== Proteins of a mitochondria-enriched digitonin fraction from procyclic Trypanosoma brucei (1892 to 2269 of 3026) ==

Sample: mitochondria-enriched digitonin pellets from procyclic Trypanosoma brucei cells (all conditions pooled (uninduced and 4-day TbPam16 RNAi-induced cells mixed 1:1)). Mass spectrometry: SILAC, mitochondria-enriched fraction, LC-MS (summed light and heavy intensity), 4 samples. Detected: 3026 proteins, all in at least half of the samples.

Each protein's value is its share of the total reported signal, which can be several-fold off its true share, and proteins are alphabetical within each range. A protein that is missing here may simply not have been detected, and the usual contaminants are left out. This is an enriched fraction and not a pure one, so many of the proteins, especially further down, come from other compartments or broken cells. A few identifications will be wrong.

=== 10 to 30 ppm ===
PIF8, ATP-dependent DNA helicase-like PIF8
TAX-1, Protein TAX-1
Tb11.02.5360, Uncharacterized protein
Tb11.0890, epsin, putative,chrXI additional, unordered contigs
Tb11.1790, retrotransposon hot spot protein (RHS, pseudogene), putative
Tb11.v5.0807, ribonuclease, putative
Tb11.v5.0905, hypothetical protein, conserved
TB927.1.1200, Uncharacterized protein
Tb927.1.1370, rRNA biogenesis protein, putative
TB927.1.1700, AATF leucine zipper-containing domain-containing protein
TB927.1.1770, glutaredoxin, putative
TB927.1.3000, aminoacylase, putative,N-acyl-L-amino acid amidohydrolase, putative
TB927.1.4180, leucine-rich repeat protein (LRRP), putative
TB927.1.4340, Uncharacterized protein
Tb927.1.600, phosphate-repressible phosphate permease, putative
Tb927.1.790, Uncharacterized protein
Tb927.10.10120, hypothetical protein, conserved
Tb927.10.10390, trypanothione reductase
Tb927.10.10740, hypothetical protein, conserved
Tb927.10.10880, ATP-binding cassette protein, putative,ABC transporter, putative,ATPase, putative
Tb927.10.11160, HIRA-interacting protein 5, putative
Tb927.10.11250, hypothetical protein, conserved
Tb927.10.1130, dynein arm light chain, axonemal, putative
Tb927.10.11340, hypothetical protein, conserved
Tb927.10.11890, hypothetical protein, conserved
Tb927.10.11900, hypothetical protein, conserved
Tb927.10.12000, iron-sulfur cluster assembly protein, putative
Tb927.10.1210, katanin, putative
Tb927.10.12390, hypothetical protein, conserved
Tb927.10.12400, membrane transporter protein, putative
Tb927.10.12660, pumilio/PUF RNA binding protein 2 (PUF2)
Tb927.10.12850, ttaggg binding factor
Tb927.10.13320, DNA-directed RNA polymerase II/III subunit, putative (RPB5)
Tb927.10.14130, hypothetical protein, conserved
Tb927.10.1420, methionine aminopeptidase 2, putative,metallo- peptidase, Clan MG, Family M24 (MetAP2)
Tb927.10.14280, mitochondrial carrier protein (MCP20)
Tb927.10.14330, hypothetical protein, conserved
Tb927.10.14340, hypothetical protein, conserved
Tb927.10.14390, hypothetical protein, conserved
Tb927.10.14680, ribosome biogenesis protein, putative
Tb927.10.14870, hypothetical protein, conserved
Tb927.10.15080, hypothetical protein, conserved
Tb927.10.15170, hypothetical protein, conserved
Tb927.10.15370, RNA-binding protein RPC40, putative,DNA-directed RNA polymerase, alpha subunit, putative (RPC40)
Tb927.10.15430, hypothetical protein, conserved
Tb927.10.15650, tRNA pseudouridine synthase A-like protein
Tb927.10.15790, hypothetical protein, conserved
Tb927.10.15830, hypothetical protein, conserved
Tb927.10.16110, hypothetical protein, conserved
Tb927.10.1620, phosphoserine/threonine/tyrosine-binding protein, putative
Tb927.10.1830, syntaxin, putative
Tb927.10.1860, hypothetical protein, conserved
Tb927.10.1930, hypothetical protein, conserved
Tb927.10.2230, adrenodoxin reductase, putative,ferredoxin NADP reductase-like protein
Tb927.10.2470, hypothetical protein, conserved
Tb927.10.2480, hypothetical protein, conserved
Tb927.10.2540, adenylate kinase, putative
Tb927.10.2650, hypothetical protein, conserved
Tb927.10.2700, predicted WD40 repeat protein
Tb927.10.2800, hypothetical protein, conserved
Tb927.10.3740, hypothetical protein, conserved
Tb927.10.3760, vacuolar ATP synthase subunit d, putative
Tb927.10.4450, stress-inducible protein STI1-like, putative
Tb927.10.5080, GPI transamidase component Tta2 (TTA2)
Tb927.10.5380, intraflagellar transport protein IFT122, putative
Tb927.10.5560, GPI alpha-mannosyltransferase III (GPI10)
Tb927.10.5780, amino acid tansporter, putative
Tb927.10.5810, hypothetical protein, conserved
Tb927.10.5860, hypothetical protein, conserved
Tb927.10.5870, hypothetical protein, conserved
Tb927.10.6170, hypothetical protein, conserved
Tb927.10.6300, hypothetical protein, conserved
Tb927.10.6530, dolichyl-P-Man:GDP-Man5GlcNAc2-PP-dolichyl alpha-1,3-mannosyltransferase, putative (ALG3)
Tb927.10.6800, developmentally regulated GTP-binding protein, putative
Tb927.10.6850, mitochondrial RNA binding complex 1 subunit,mitochondrial edited mRNA stability factor 1 subunit,kinteoplast poly(A) polymerase complex 1 subunit
Tb927.10.700, hypothetical protein, conserved
Tb927.10.7130, hypothetical protein, conserved
Tb927.10.7680, GTPase activating protein, putative
Tb927.10.7710, 40S ribosomal protein S8, putative
Tb927.10.7750, hypothetical protein, conserved
Tb927.10.7810, hypothetical protein, conserved
Tb927.10.7910, hypothetical protein, conserved
Tb927.10.7940, methyltransferase, putative
Tb927.10.8070, ATPase, putative
Tb927.10.850, hypothetical protein, conserved
Tb927.10.8630, hypothetical protein, conserved
Tb927.10.8920, ras-like small GTPase, putative (TbGRP)
Tb927.10.9120, hypothetical protein, conserved
Tb927.10.9250, G-actin binding protein, putative,CAP/Srv2p, putative
Tb927.10.9560, oxidoreductase, putative
Tb927.10.9640, hypothetical protein, conserved
Tb927.10.9780, ATP-dependent DEAD/H RNA helicase, putative,ATP- dependent RNA helicase, putative
Tb927.11.10400, hypothetical protein, conserved
Tb927.11.10720, hypothetical protein, conserved
Tb927.11.10860, hypothetical protein, conserved
Tb927.11.10900
Tb927.11.11390, hypothetical protein, conserved
Tb927.11.11630, hypothetical protein, conserved
Tb927.11.11720, FG-GAP repeat protein, putative
Tb927.11.11750, membrane-bound acid phosphatase, putative
Tb927.11.11770, eukaryotic translation initiation factor 4e, putative
Tb927.11.11860, leucine-rich repeat protein (LRRP), putative
Tb927.11.12360, ankyrin repeat protein, putative
Tb927.11.12560, hypothetical protein
Tb927.11.12820, ribonucleoside-diphosphate reductase small chain (RNR2)
Tb927.11.12870, hypothetical protein, conserved
Tb927.11.13080, hypothetical protein, conserved
Tb927.11.1310, NADH-cytochrome b5 reductase, putative (B5R)
Tb927.11.13200, hypothetical protein, conserved
Tb927.11.13580, ubiquinone biosynthesis protein-like protein
Tb927.11.13860, hypothetical protein, conserved
Tb927.11.13930, U3 small nucleolar ribonucleoprotein protein IMP3, putative
Tb927.11.1420, hypothetical protein, conserved
Tb927.11.14220, hypothetical protein, conserved
Tb927.11.14490, RNA polymerase subunit, putative (RPB7)
Tb927.11.14520, Polypeptide deformylase 1
Tb927.11.14900, coatomer epsilon subunit, putative,cytosolic coat protein, putative
Tb927.11.15190, hypothetical protein, conserved
Tb927.11.15440, hypothetical protein, conserved
Tb927.11.15820, superoxide dismutase, putative
Tb927.11.15850, kinteoplast poly(A) polymerase complex 1 subunit
Tb927.11.15940, hypothetical protein, conserved
Tb927.11.16080, hypothetical protein, conserved
Tb927.11.16710, hypothetical protein, conserved
Tb927.11.1780, protein phosphatase 2C, putative
Tb927.11.1910, cation transporter protein, putative
Tb927.11.2230, carnitine O-acetyltransferase, putative (CAT)
Tb927.11.2340, hypothetical protein, conserved
Tb927.11.2490, Unc104-like kinesin, putative
Tb927.11.260, predicted WD40 repeat protein (PIFTF6)
Tb927.11.2680, hypothetical protein, conserved
Tb927.11.2720, hypothetical protein, conserved
Tb927.11.2790, hypothetical protein, conserved
Tb927.11.2920, glycerolphosphate mutase, putative
Tb927.11.3130, glycosomal transporter (GAT2) (GAT2)
Tb927.11.3280, kinesin, putative,MCAK-like kinesin, putative (Kif13-5)
Tb927.11.3400, hypothetical protein, conserved
Tb927.11.3660, dynein light chain, putative,dynein Tctex1 family, putative
Tb927.11.3690, hypothetical protein, conserved
Tb927.11.3750, NADH-cytochrome b5 reductase, putative (B5R)
Tb927.11.3880, actin, putative (TRYPARP)
Tb927.11.3910, hypothetical protein, conserved
Tb927.11.3940, hypothetical protein, conserved
Tb927.11.4330, hypothetical protein, conserved
Tb927.11.4420, hypothetical protein, conserved
Tb927.11.4530, N-acetyltransferase subunit ARD1 (ARD1)
Tb927.11.4630, hypothetical protein, conserved
Tb927.11.4850, hypothetical protein, conserved
Tb927.11.4910, predicted ankyrin repeat family protein
Tb927.11.5030, hypothetical protein, conserved
Tb927.11.5230, hypothetical protein, conserved
Tb927.11.5780, mitochondrial DNA-directed RNA polymerase (MTRNAP)
Tb927.11.5850, RNA-binding protein, putative (RBP38)
Tb927.11.5960, hypothetical protein, conserved
Tb927.11.6050, hypothetical protein, conserved
Tb927.11.610, hypothetical protein, conserved
Tb927.11.6270, inositol-1,4,5-trisphosphate (IP3) 5-phosphatase, putative
Tb927.11.6320, MRB1-associated protein
Tb927.11.6360, 60S ribosomal protein L24, putative
Tb927.11.6420, hypothetical protein, conserved
Tb927.11.6430, hypothetical protein, conserved
Tb927.11.6490, hypothetical protein, conserved
Tb927.11.6530, hypothetical protein, conserved
Tb927.11.6660, hypothetical protein, conserved
Tb927.11.6970, NADH-cytochrome b5 reductase-like protein
Tb927.11.7390, hypothetical protein, conserved
Tb927.11.7940, calmodulin, putative
Tb927.11.8040, hypothetical protein, conserved
Tb927.11.8090, protein phosphatase 1, putative
Tb927.11.8210, RAD50 DNA repair-like protein
Tb927.11.8310, class I transcription factor A, subunit 4 (CITFA-4)
Tb927.11.8980, elongation factor G2-like protein
Tb927.11.9050, hypothetical protein, conserved
Tb927.11.9210, hypothetical protein, conserved
Tb927.11.9390, lipoate-protein ligase, putative,lipoyltransferase, putative
Tb927.11.9600, hypothetical protein, conserved
Tb927.11.9830, hypothetical protein, conserved
Tb927.2.1850, hypothetical protein, conserved
Tb927.2.2140, hypothetical protein, conserved
Tb927.2.2570, hypothetical protein, conserved
Tb927.2.2860, hypothetical protein, conserved
Tb927.2.4050, hypothetical protein, conserved
Tb927.2.4280, kinetoplastid-specific dual specificity phosphatase, putative
Tb927.2.4445, hypothetical protein, conserved
Tb927.2.4580
Tb927.2.4890, ribosomal protein L11, putative
Tb927.2.4900, hypothetical protein, conserved
Tb927.2.4980, hypothetical protein, conserved
Tb927.2.510, retrotransposon hot spot protein 4 (RHS4), putative
Tb927.2.830, retrotransposon hot spot protein (RHS, pseudogene), putative,retrotransposon hot spot protein 1 (RHS1), interrupted
Tb927.3.1620, hypothetical protein, conserved
Tb927.3.1740, hypothetical protein, conserved
Tb927.3.2350, hypothetical protein, conserved
Tb927.3.3040, hypothetical protein, conserved
Tb927.3.3170, hypothetical protein, conserved
Tb927.3.3450, ADP-ribosylation factor-like protein 3A, putative
Tb927.3.3560, hypothetical protein, conserved
Tb927.3.3610, peroxisomal targeting signal type 2 receptor, putative,peroxin 7 (PEX7)
Tb927.3.3660, hypothetical protein, conserved
Tb927.3.4240, thioredoxin, putative
Tb927.3.4700, hypothetical protein, conserved
Tb927.3.4880, hypothetical protein, conserved
Tb927.3.5270, DNA-directed RNA polymerases II subunit, putative (RPB4)
Tb927.3.5570, syntaxin, putative
Tb927.3.5600, hypothetical protein, conserved
Tb927.4.1040, hypothetical protein, conserved
Tb927.4.1070, 50S ribosomal protein L13, putative
Tb927.4.1590.2, unspecified product
Tb927.4.1630, ribosomal RNA processing protein 6 (RRP6)
Tb927.4.2230, dolichyl-P-Man:GDP-Man1GlcNAc2-PP-dolichyl alpha-1,3-mannosyltransferase, putative
Tb927.4.2440, hypothetical protein, conserved
Tb927.4.2650, hypothetical protein, conserved
Tb927.4.3080, hypothetical protein, conserved
Tb927.4.3330, hypothetical protein, conserved
Tb927.4.3390, tuzin, putative
Tb927.4.3640, protein phosphatase 1, putative
Tb927.4.3670, hypothetical protein, conserved
Tb927.4.3850, hypothetical protein, conserved
Tb927.4.5130, hypothetical protein, conserved
Tb927.4.5170, ribosomal protein L7/L12, putative
Tb927.4.5340, hypothetical protein, conserved
Tb927.4.540, hypothetical protein, conserved
Tb927.4.890, small nuclear ribonucleoprotein SmD3, putative (SmD3)
Tb927.4.920, hypothetical protein, conserved
Tb927.5.1020, disulfide isomerase, putative
Tb927.5.1080, RNA-binding protein, putative (RBP22)
Tb927.5.1120, hypothetical protein, conserved
Tb927.5.1310, protoheme IX farnesyltransferase, putative
Tb927.5.1490, eukaryotic initiation factor 4a, putative
Tb927.5.1560, ATP-dependent DEAD/H RNA helicase, putative
Tb927.5.1760, hypothetical protein, conserved
Tb927.5.2140, regulator of nonsense transcripts UPF1
Tb927.5.2290, ATP-dependent RNA helicase, putative
Tb927.5.2590, hypothetical protein, conserved
Tb927.5.2820, protein kinase, putative
Tb927.5.3140, hypothetical protein, conserved
Tb927.5.3170, ribose-phosphate pyrophosphokinase, putative (PRPS5)
Tb927.5.3220, signal peptidase type I, putative
Tb927.5.3710, essential neutral sphingomyelinase (TbnSMase)
Tb927.5.4080, hypothetical protein, conserved
Tb927.5.500, hypothetical protein, conserved
Tb927.5.560, hypothetical protein, conserved
Tb927.6.1400, cyclophilin-type peptidyl-prolyl cis-trans isomerase, putative (PPIase)
Tb927.6.1430, hypothetical protein, conserved
Tb927.6.1440, hypothetical protein, conserved
Tb927.6.1450, hypothetical protein, conserved
Tb927.6.1590, hypothetical protein, conserved
Tb927.6.1640, single strand-specific nuclease, putative
Tb927.6.1830, hypothetical protein, conserved
Tb927.6.1860, hypothetical protein, conserved
Tb927.6.1900, U3/U14 snoRNA-associated small subunit rRNA processing protein, putative
Tb927.6.2220, hypothetical protein, conserved
Tb927.6.2380, hypothetical protein, conserved
Tb927.6.3000, fatty acid desaturase, putative,sphingolipid delta 4 desaturase, putative
Tb927.6.3220, hypothetical protein, conserved
Tb927.6.3330, hypothetical protein, conserved
Tb927.6.3510, tRNA modification enzyme, putative
Tb927.6.3650, ADP-ribosylation factor, putative
Tb927.6.4020, hypothetical protein, conserved
Tb927.6.4250, hypothetical protein, conserved
Tb927.6.4340, U6 snRNA-associated Sm-like protein LSm5p (TbLSm5)
Tb927.6.4650, UV excision repair RAD23 protein, putative
Tb927.6.5080, hypothetical protein, conserved
Tb927.6.700, alanyl-tRNA synthetase, putative
Tb927.6.840, hypothetical protein, conserved
Tb927.7.1070
Tb927.7.1170, RNA-binding protein, putative (Y14)
Tb927.7.1200, hypothetical protein, conserved
Tb927.7.1240, sphingosine kinase A, B, putative
Tb927.7.1430, leucine-rich repeat protein (LRRP), putative
Tb927.7.1680, hypothetical protein, conserved
Tb927.7.2220, hypothetical protein, conserved
Tb927.7.2760, hypothetical protein, conserved
Tb927.7.2950, hypothetical protein, conserved
Tb927.7.3180, Mu-adaptin 1, putative,adaptor complex AP-1 medium subunit, putative
Tb927.7.3780, poly(A) polymerase, putative
Tb927.7.3910, hypothetical protein, conserved
Tb927.7.3990, mitochondrial DNA polymerase I protein C (TbPOL1C)
Tb927.7.4100, hypothetical protein, conserved
Tb927.7.4130, hypothetical protein, conserved
Tb927.7.4320, hypothetical protein, conserved
Tb927.7.4360, hypothetical protein, conserved
Tb927.7.4840, hypothetical protein, conserved
Tb927.7.510, hypothetical protein, conserved
Tb927.7.5280, hypothetical protein, conserved
Tb927.7.5520, hypothetical protein, conserved
Tb927.7.5600, leucine-rich repeat protein (LRRP), putative
Tb927.7.570, prefoldin, putative
Tb927.7.5760, nuclear transport factor 2 protein, putative (NFT2)
Tb927.7.6200, chaperone protein DNAj, putative
Tb927.7.6280, hypothetical protein, conserved
Tb927.7.6340, hypothetical protein, conserved
Tb927.7.6610, hypothetical protein, conserved
Tb927.7.6790, hypothetical protein, conserved
Tb927.7.700, hypothetical protein, conserved
Tb927.7.7210, hypothetical protein, conserved
Tb927.7.7230, nitroreductase (NTR)
Tb927.7.7250, hypothetical protein, conserved
Tb927.7.7500, thymine-7-hydroxylase, putative (TLP7)
Tb927.8.1010, chaperone protein DNAj, putative
Tb927.8.1120, hypothetical protein, conserved
Tb927.8.1940, endosomal integral membrane protein, putative
Tb927.8.2050, GDP-mannose pyrophosphorylase
Tb927.8.2380, ABC transporter, putative
Tb927.8.2520, acetyl-CoA synthetase, putative
Tb927.8.2570, hypothetical protein, conserved
Tb927.8.2930, mannosyl-oligosaccharide 1,2-alpha-mannosidase IB, putative
Tb927.8.3450, hypothetical protein, conserved
Tb927.8.3870, hypothetical protein, conserved
Tb927.8.4240, hypothetical protein, conserved
Tb927.8.4280, nuclear transport factor 2, putative
Tb927.8.4390, guanine nucleotide exchange factor subunit GCD7,translation initiation factor 2b, delta subunit, putative,eIF-2B GDP-GTP exchange factor, putative (GCD7)
Tb927.8.4440, mitochondrial carrier protein (MCP19)
Tb927.8.4550, hypothetical protein, conserved
Tb927.8.4870
Tb927.8.4920, hypothetical protein, conserved
Tb927.8.5020, hypothetical protein, conserved
Tb927.8.5100, hypothetical protein, conserved
Tb927.8.5370, hypothetical protein, conserved
Tb927.8.5610, hypothetical protein, conserved
Tb927.8.6050, hypothetical protein, conserved
Tb927.8.6230, hypothetical protein, conserved
Tb927.8.6270, hypothetical protein, conserved
Tb927.8.6330, hypothetical protein, conserved
Tb927.8.6950, dynein light chain 2B, cytoplasmic, putative,predicted dynein modulator,roadblock/LC7 family member
Tb927.8.7020, peptidase, putative,metallo-peptidase, Clan ME, Family M16
Tb927.8.7270, hypothetical protein, conserved
Tb927.8.7790, hypothetical protein, conserved
Tb927.8.7950, hypothetical protein, conserved
Tb927.8.8150, hypothetical protein, conserved
Tb927.8.8230, amino acid transporter, putative
Tb927.9.10050, hypothetical protein, conserved
Tb927.9.10070, hypothetical protein, conserved
Tb927.9.10580, 3-demethylubiquinone-9 3-methyltransferase, putative
Tb927.9.10640, synaptojanin (N-terminal domain), putative
Tb927.9.10920, protein kinase, putative
Tb927.9.11350, hypothetical protein, conserved
Tb927.9.11560, hypothetical protein, conserved
Tb927.9.11640, hypothetical protein, conserved
Tb927.9.12360, RNA-binding protein, putative (RBP35)
Tb927.9.12650, ubiquitin-activating enzyme E1, putative (UBA2)
Tb927.9.12720, predicted zinc finger protein
Tb927.9.12750, hypothetical protein, conserved
Tb927.9.13120, hypothetical protein, conserved
Tb927.9.1340, Myosin-like protein (TbMlp-2)
Tb927.9.1400, Monooxygenase, putative
Tb927.9.14080, vesicle-associated membrane protein, putative
Tb927.9.14180, chaperone protein DNAj, putative
Tb927.9.14290, hypothetical protein, conserved
Tb927.9.14410, RNA 3-terminal phosphate cyclase-like protein
Tb927.9.14420, cyclophilin-like protein, putative (PPIase)
Tb927.9.15000, hypothetical protein, conserved
Tb927.9.15060, rRNA processing protein, putative
Tb927.9.15330, hypothetical protein, conserved
Tb927.9.1600, hypothetical protein, conserved
Tb927.9.1700, hypothetical protein, conserved
Tb927.9.1780, sec1 family transport protein, putative (SLY1)
Tb927.9.1970, syntaxin binding protein 1, putative
Tb927.9.2050, membrane protein YIP1, putative
Tb927.9.2120, hypothetical protein, conserved
Tb927.9.2560, hypothetical protein, conserved
Tb927.9.2940, hypothetical protein, conserved
Tb927.9.2980, hypothetical protein, conserved
Tb927.9.4200, fatty acyl CoA synthetase 2 (ACS2)
Tb927.9.5460, eukaryotic translation initation factor 4 gamma, putative
Tb927.9.6530, unspecified product
Tb927.9.6560, protein kinase, putative
Tb927.9.6620, unspecified product
Tb927.9.7250, hypothetical protein, conserved
Tb927.9.7520, hypothetical protein, conserved
Tb927.9.7830, hypothetical protein, conserved
Tb927.9.8290, hypothetical protein, conserved
Tb927.9.8710, hypothetical protein, conserved
Tb927.9.8810, hypothetical protein, conserved
Tb927.9.9230, hypothetical protein, conserved
Tb927.9.9730, hypothetical protein, conserved
Tb927.9.9750, membrane- trafficking protein, putative
TTC29, Tetratricopeptide repeat protein 29